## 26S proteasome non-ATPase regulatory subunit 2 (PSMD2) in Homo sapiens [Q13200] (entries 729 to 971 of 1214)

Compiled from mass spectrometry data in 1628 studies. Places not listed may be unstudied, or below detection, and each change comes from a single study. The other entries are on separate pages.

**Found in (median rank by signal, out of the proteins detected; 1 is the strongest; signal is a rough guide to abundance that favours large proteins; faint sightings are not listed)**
- type 2 skeletal muscle fibers; rank 560 of 1900 (1 study)
- HMC3 cells; rank 1200 of 8100 (2 studies, 930 to 1400)
- SNU-475 cells; rank 410 of 1000 (1 study)
- colon; rank 850 of 4300 (9 studies, middle half 600 to 1000)
- cardiac organoids; rank 940 of 5200 (2 studies, 930 to 950)
- ascending colon; rank 620 of 2300 (1 study)
- temporal cortex; rank 900 of 4800 (2 studies, 890 to 910)
- melanoma tumor; rank 680 of 2700 (1 study)
- OV231 cells; rank 1100 of 7200 (1 study)
- LGG275 astrocytoma cells; rank 950 of 5300 (1 study)
- macrophages; rank 790 of 3600 (2 studies, 670 to 910)
- CHP-212 cells; rank 570 of 1900 (1 study)
- gastric tumor tissue immune cells; rank 530 of 1600 (1 study)
- cytotrophoblast progenitor cells; rank 710 of 2900 (1 study)
- AML cells; rank 1000 of 5800 (4 studies, 240 to 1100)
- iPSC-derived skeletal muscle cells; rank 450 of 1200 (1 study)
- Hs68 cells; rank 450 of 1200 (1 study)
- SCC-25 cells; rank 760 of 3300 (1 study)
- olfactory bulb; rank 730 of 3000 (2 studies, 510 to 950)
- primary hepatocytes; rank 930 of 4900 (3 studies, 870 to 1100)
- skeletal muscle fibers; rank 620 of 2200 (7 studies, 210 to 760)
- tumor interstitial fluid; rank 500 of 1400 (2 studies, 300 to 690)
- cardiac microtissue; rank 770 of 3300 (1 study)
- mural thrombus; rank 560 of 1700 (1 study)
- 3D intestinal model; rank 440 of 1100 (1 study)
- BEAS-2B cells; rank 680 of 2500 (3 studies, 250 to 1100)
- iPSC-derived midbrain dopaminergic neurons; rank 1100 of 6800 (2 studies, 1100 to 1200)
- AMO-1 cells; rank 850 of 3900 (2 studies, 740 to 960)
- carotid artery; rank 630 of 2200 (1 study)
- interventricular septum; rank 1000 of 5400 (1 study)
- bronchoalveolar lavage fluid (Homo sapiens with Severe acute respiratory syndrome coronavirus 2); rank 370 of 720 (1 study)
- HEK293T cells (Homo sapiens with Human immunodeficiency virus 1); rank 390 of 800 (1 study)
- air-liquid interface bronchial epithelial cultures (Homo sapiens with Rhinovirus C); rank 600 of 1900 (1 study)
- KURAMOCHI cells; rank 980 of 5100 (1 study)
- alveolar type 2 epithelial cells; rank 700 of 2600 (1 study)
- Huh7 cells (Homo sapiens with Poliovirus); rank 590 of 1800 (1 study)
- maternal-fetal contact region; rank 480 of 1200 (1 study)
- HGEK-16 gingival keratinocytes (Homo sapiens with Aggregatibacter aphrophilus); rank 810 of 3300 (1 study)
- perirhinal cortex; rank 980 of 4900 (1 study)
- HFE145 cells; rank 690 of 2400 (1 study)
- spleen; rank 800 of 3200 (1 study)
- left ventricle; rank 1000 of 5000 (5 studies, 560 to 1400)
- breast; rank 730 of 2600 (5 studies, 540 to 980)
- testicular peritubular cells; rank 720 of 2600 (2 studies, 710 to 730)
- 3D intestinal model (Homo sapiens with Entamoeba histolytica); rank 500 of 1200 (1 study)
- pancreatic ductal adenocarcinoma cells; rank 540 of 1400 (1 study)
- stratum corneum; rank 850 of 3500 (1 study)
- MDA-MB-436 cells; rank 590 of 1600 (1 study)
- type 1 skeletal muscle fibers; rank 630 of 1900 (1 study)
- circulating osteoprogenitor cells; rank 780 of 2900 (1 study)
- infected red blood cells (Plasmodium falciparum with Homo sapiens); rank 640 of 1900 (1 study)
- epithelium overlying fibroblastic foci; rank 740 of 2500 (1 study)
- skeletal muscle; rank 680 of 2100 (17 studies, middle half 630 to 980)
- sonicate fluid; rank 640 of 1900 (2 studies, 570 to 720)
- HGEK-16 gingival keratinocytes; rank 830 of 3100 (1 study)
- IMR-32 cells; rank 840 of 3200 (1 study)
- subcutaneous adipose tissue; rank 840 of 3100 (4 studies, 320 to 1200)
- muscle-tendon tissue; rank 820 of 3000 (1 study)
- liver metastasis; rank 1300 of 7000 (1 study)
- adrenal medulla; rank 740 of 2400 (1 study)
- ileum; rank 900 of 3500 (1 study)
- diffuse intrinsic pontine glioma cells; rank 780 of 2600 (1 study)
- chronic lymphocytic leukemia cells; rank 950 of 3800 (3 studies, 320 to 1200)
- gingival epithelial cells; rank 520 of 1100 (1 study)
- HD-MB03 cells; rank 1000 of 4300 (2 studies, 920 to 1100)
- hepatocyte spheroids; rank 870 of 3200 (3 studies, 510 to 960)
- jejunal mucosa; rank 1200 of 6400 (1 study)
- right atrial appendage; rank 970 of 3900 (1 study)
- glomeruli; rank 620 of 1600 (3 studies, 360 to 1100)
- intracellular in epithelial cells (Pseudomonas aeruginosa with Homo sapiens); rank 1000 of 4200 (1 study)
- HGEK-16 gingival keratinocytes (Homo sapiens with Aggregatibacter aphrophilus with Aggregatibacter actinomycetemcomitans); rank 890 of 3300 (1 study)
- skeletal muscle organoids; rank 480 of 920 (1 study)
- brain; rank 1100 of 4700 (5 studies, 480 to 1600)
- pancreatic stroma; rank 710 of 2000 (1 study)
- fibroblastic foci; rank 710 of 2000 (2 studies, 400 to 1000)
- white matter; rank 880 of 3100 (4 studies, 700 to 1200)
- myotubes; rank 800 of 2500 (3 studies, 240 to 1100)
- esophageal epithelium; rank 800 of 2500 (1 study)
- HCT-15 cells; rank 1200 of 5900 (2 studies, 460 to 2000)
- carotid atherosclerotic plaque; rank 890 of 3000 (2 studies, 520 to 1300)
- meninges; rank 850 of 2800 (2 studies, 760 to 940)
- heart; rank 960 of 3500 (4 studies, 530 to 1700)
- cartilage; rank 410 of 620 (1 study)
- Huh7 cells (Homo sapiens with Dengue virus); rank 700 of 1800 (1 study)
- teratoma; rank 960 of 3400 (1 study)
- bronchoalveolar lavage fluid; rank 710 of 1800 (3 studies, 370 to 1100)
- pancreatic tumor stroma; rank 730 of 1900 (1 study)
- dorsolateral prefrontal cortex; rank 900 of 2800 (1 study)
- nasal secretions; rank 630 of 1400 (1 study)
- gingival crevicular fluid (Homo sapiens with microbial community); rank 840 of 2500 (1 study)
- anus; rank 860 of 2600 (1 study)
- jejunal enterocytes; rank 1300 of 6200 (1 study)
- menstrual blood-derived mesenchymal stem cells; rank 610 of 1300 (1 study)
- prostate; rank 870 of 2500 (3 studies, 680 to 1100)
- leukocytes; rank 510 of 880 (1 study)
- blood platelets; rank 890 of 2600 (4 studies, 330 to 1300)
- left ventricle myocardium; rank 930 of 2700 (2 studies, 850 to 1000)
- HepaRG cells; rank 840 of 2200 (3 studies, 340 to 880)
- gastric tumor stroma; rank 710 of 1500 (1 study)
- ovary; rank 1100 of 3600 (2 studies, 1000 to 1100)
- tear fluid; rank 950 of 2700 (6 studies, 260 to 1800)
- amniotic fluid cells; rank 950 of 2700 (1 study)
- parietal cortex; rank 1100 of 3700 (1 study)
- frontal cortex; rank 1100 of 3500 (6 studies, 330 to 2200)
- HEK293A cells; rank 1200 of 4400 (1 study)
- infrarenal aorta; rank 900 of 2300 (1 study)
- lymph node perfusate; rank 710 of 1500 (1 study)
- HGEK-16 gingival keratinocytes (Homo sapiens with Aggregatibacter actinomycetemcomitans); rank 1100 of 3300 (1 study)
- amnion; rank 860 of 2100 (1 study)
- urinary bladder; rank 1300 of 4600 (1 study)
- kidney; rank 1100 of 3200 (7 studies, 350 to 1600)
- cerebellum; rank 1200 of 3700 (5 studies, 380 to 1600)
- colorectal adenoma; rank 1400 of 5200 (2 studies, 1100 to 1600)
- bile; rank 850 of 2000 (2 studies, 480 to 1200)
- lung adenocarcinoma cells; rank 1600 of 7100 (2 studies, 1500 to 1700)
- temporal lobe; rank 1200 of 3800 (1 study)
- amygdala; rank 800 of 1700 (1 study)
- endometrial organoids; rank 630 of 1100 (1 study)
- distal colon; rank 770 of 1600 (1 study)
- HSC-6 cells; rank 1100 of 3200 (1 study)
- temporal artery; rank 1300 of 4200 (1 study)
- proximal colon; rank 780 of 1600 (1 study)
- myocardium; rank 1100 of 2800 (1 study)
- right ventricle myocardium; rank 1000 of 2600 (1 study)
- subplate; rank 580 of 830 (1 study)
- occipital cortex; rank 1200 of 3800 (1 study)
- placenta; rank 810 of 1600 (3 studies, 540 to 980)
- intermediate monocytes; rank 1300 of 4100 (1 study)
- olfactory mucosa; rank 1200 of 3300 (1 study)
- occipital artery; rank 1300 of 4200 (1 study)
- MKN45 cells; rank 1000 of 2400 (1 study)
- drain fluid; rank 800 of 1500 (1 study)
- middle temporal gyrus; rank 1200 of 3200 (1 study)
- thoracic aorta; rank 1800 of 6800 (1 study)
- uterine fluid; rank 1100 of 2400 (1 study)
- duodenum; rank 740 of 1200 (1 study)
- saliva; rank 750 of 1200 (1 study)
- surgical drain fluid; rank 900 of 1700 (1 study)
- sputum; rank 1000 of 2200 (2 studies)
- prostate tumor orthograft (Homo sapiens with Mus musculus); rank 1200 of 3000 (1 study)
- cerebellar cortex; rank 750 of 1100 (2 studies, 550 to 960)
- prefrontal cortex; rank 910 of 1600 (3 studies, 730 to 940)
- terminal ileum; rank 880 of 1500 (1 study)
- sensorimotor cortex; rank 1300 of 3200 (1 study)
- seminal vesicle; rank 980 of 1800 (1 study)
- substantia nigra; rank 1600 of 5000 (2 studies, 830 to 2500)
- trigeminal ganglion; rank 1100 of 2300 (1 study)
- appendix; rank 1100 of 2000 (1 study)
- 1411H cells; rank 1100 of 2100 (1 study)
- lymph node; rank 1100 of 2000 (1 study)
- medulla oblongata; rank 1300 of 2900 (1 study)
- brainstem; rank 1600 of 4000 (1 study)
- motor cortex; rank 1400 of 3000 (1 study)
- femoral artery; rank 1600 of 3600 (1 study)
- VL-17A cells; rank 2100 of 6100 (1 study)
- semen; rank 1100 of 1800 (1 study)
- bile duct; rank 1900 of 4600 (1 study)
- NUGC-4 cells; rank 1300 of 2300 (1 study)
- thyroid; rank 1200 of 1900 (3 studies, 1100 to 1300)
- OCI cells; rank 1500 of 2900 (1 study)
- aortic valve; rank 1800 of 3800 (1 study)
- dental plaque (microbial community with Homo sapiens); rank 1500 of 2500 (1 study)
- urine; rank 1400 of 2300 (2 studies, 1300 to 1500)
- AML blasts; rank 2300 of 5800 (2 studies, 540 to 4000)
- rectal cancer; rank 2000 of 4000 (1 study)
- intestine; rank 1600 of 2400 (2 studies, 1400 to 1700)
- mammary xenograft tumor (Homo sapiens with Mus musculus); rank 2900 of 8100 (1 study)

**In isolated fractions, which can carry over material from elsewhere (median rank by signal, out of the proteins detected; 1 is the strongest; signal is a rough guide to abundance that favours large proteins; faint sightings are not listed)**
- iPSC-derived cortical neurons, insoluble fraction; rank 33 of 3200 (1 study)
- primary NK cells, extracellular vesicles; rank 50 of 1700 (1 study)
- MDA-MB-231 cells, sheddome supernatant; rank 72 of 2100 (1 study)
- DiFi cells, extracellular nanoparticles; rank 59 of 1300 (1 study)
- K562 cells, NP-40-soluble fraction; rank 120 of 5400 (1 study)
- Huh7 cells, cytoplasm; rank 120 of 5700 (1 study)
- fibroblasts, cytosol (Homo sapiens with Murine respirovirus); rank 140 of 5900 (1 study)
- fibroblasts, cytosol; rank 150 of 6100 (1 study)
- HCT116 cells, cytoplasm; rank 110 of 3000 (2 studies, 44 to 170)
- DOK cells, migrasomes; rank 94 of 2300 (1 study)
- breast fibroblasts, extracellular vesicles; rank 78 of 1100 (1 study)
- fetal cortex cerebroids, insoluble extracellular matrix fraction; rank 120 of 2500 (1 study)
- MIA PaCa-2 cells, membranes; rank 120 of 2300 (1 study)
- red blood cells, membranes; rank 89 of 1100 (1 study)
- HEK293T cells, FUS droplets; rank 140 of 2400 (1 study)
- MIHA cells, extracellular vesicles; rank 120 of 1800 (1 study)
- HIPEC cells, extracellular vesicles (Homo sapiens with Human betaherpesvirus 5); rank 130 of 2300 (1 study)
- MDA-MB-231 cells, culture medium; rank 160 of 2800 (2 studies, 99 to 230)
- HEK293T cells, microsomes; rank 240 of 6400 (1 study)
- HCT116 cells, extracellular vesicles; rank 130 of 1800 (1 study)
- HBEC34-KT cells, culture medium; rank 230 of 5000 (1 study)
- LNCaP cells, extracellular vesicles; rank 200 of 3800 (1 study)
- HEK293 cells, cytosol; rank 200 of 3500 (1 study)
- breast adipose tissue, extracellular vesicles; rank 160 of 2300 (1 study)
- melanoma cells, 40S ribosomal subunits; rank 73 of 460 (1 study)
- Expi293F cells, extracellular vesicles; rank 190 of 2900 (1 study)
- HNSCC cell lines, culture medium; rank 190 of 3000 (1 study)
- KE-37 cells, centrosomes; rank 190 of 3000 (1 study)
- PC-3 cells, extracellular vesicles; rank 170 of 2100 (2 studies, 140 to 190)
- lung cancer cell lines, culture medium; rank 240 of 4100 (1 study)
- SUIT-2 cells, culture medium; rank 160 of 1900 (1 study)
- brain microvascular endothelial cells, extracellular vesicles (Homo sapiens with Escherichia coli); rank 130 of 1200 (1 study)
- HIPEC cells, extracellular vesicles; rank 190 of 2200 (1 study)
- MDA-MB-468 cells, culture medium; rank 200 of 2400 (1 study)
- HEK293 cells, soluble fraction; rank 260 of 4300 (1 study)
- MT-2 cells, culture medium (Homo sapiens with human T-lymphotropic virus 1); rank 120 of 830 (1 study)
- SW480 cells, extracellular vesicles; rank 180 of 2000 (1 study)
- AC16 cells, extracellular vesicles; rank 180 of 2000 (1 study)
- colorectal cancer cell lines, culture medium; rank 260 of 4100 (1 study)
- pancreatic cancer cell lines, culture medium; rank 230 of 2900 (2 studies, 160 to 310)
- HCT116 cells, nucleus; rank 250 of 3500 (3 studies, 38 to 860)
- MCF-7 cells, extracellular vesicles; rank 200 of 2100 (3 studies, 150 to 400)
- vascular smooth muscle cells, extracellular vesicles; rank 210 of 2300 (2 studies, 120 to 300)
- metastatic melanoma tissue, extracellular vesicles; rank 340 of 6000 (1 study)
- Huh7 cells, culture medium; rank 170 of 1400 (1 study)
- PANC-1 cells, extracellular vesicles; rank 220 of 2500 (1 study)
- cancer-associated fibroblasts, culture medium; rank 290 of 4100 (1 study)
- keratinocytes, integrin adhesion complexes; rank 170 of 1500 (1 study)
- glioblastoma cells, culture medium; rank 230 of 2300 (2 studies, 210 to 250)
- HT-1197 cells, amyloid fraction; rank 180 of 1500 (1 study)
- white matter, extracellular vesicles; rank 290 of 3500 (1 study)
- MIA PaCa-2 cells, culture medium; rank 250 of 2600 (2 studies, 220 to 270)
- 16HBE14o- cells, microvesicles; rank 300 of 3800 (1 study)
- naive pluripotent stem cells, chromatin; rank 370 of 5600 (1 study)
- BLaER1 cells, chromatin; rank 340 of 4800 (1 study)
- RKO cells, culture medium; rank 230 of 2200 (1 study)
- LoVo cells, extracellular vesicles; rank 220 of 2000 (1 study)
- iPSC-derived motor neurons, synaptosomes; rank 300 of 3300 (1 study)
- H1703 cells, culture medium; rank 170 of 1100 (1 study)
- Jurkat cells, extracellular vesicles; rank 290 of 3100 (2 studies, 180 to 390)
- PC-3 cells, membranes; rank 350 of 4600 (1 study)
- MEG-01 cells, secretome; rank 260 of 2300 (1 study)
- pancreatic stellate cells, culture medium; rank 250 of 2100 (1 study)
- MDS-L cells, nucleus; rank 270 of 2400 (1 study)
- AMO-1 cells, cell surface; rank 280 of 2600 (3 studies, 250 to 740)
- COLO 205 cells, extracellular vesicles; rank 260 of 2100 (1 study)
- H522 cells, culture medium; rank 200 of 1300 (1 study)
- breast cancer bone metastatic cells, Dact1 condensates; rank 190 of 1100 (1 study)
- MDA-MB-231 cells, cytosol; rank 370 of 4200 (1 study)
- pancreatic cancer cell lines, nucleus; rank 310 of 2800 (1 study)
- fetal cortex cerebroids, cellular CHAPS-soluble fraction; rank 300 of 2700 (1 study)
- MHCC97L cells, extracellular vesicles; rank 220 of 1500 (1 study)
- virions (Human betaherpesvirus 5 with Homo sapiens); rank 280 of 2300 (2 studies, 240 to 320)
- MDA-MB-231 cells, extracellular vesicles; rank 260 of 1900 (3 studies, 210 to 530)
- Caco-2 cells, extracellular vesicles; rank 240 of 1700 (1 study)
- fibroblasts, culture medium; rank 250 of 1700 (1 study)